**Chlamydomonas reinhardtii CHLRE_17g719000v5 RNA helicase**

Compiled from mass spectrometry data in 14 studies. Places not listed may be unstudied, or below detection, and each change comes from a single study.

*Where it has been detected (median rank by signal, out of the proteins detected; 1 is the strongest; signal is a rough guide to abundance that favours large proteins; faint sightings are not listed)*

- cultured cells | rank 310 of 2600 (12 studies, middle half 240 to 360)

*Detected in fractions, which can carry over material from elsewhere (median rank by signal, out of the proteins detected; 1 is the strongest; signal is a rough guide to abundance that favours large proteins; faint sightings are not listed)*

- cultured cells, membranes | rank 180 of 1800 (1 study)
- cultured cells, thylakoids | rank 320 of 2200 (1 study)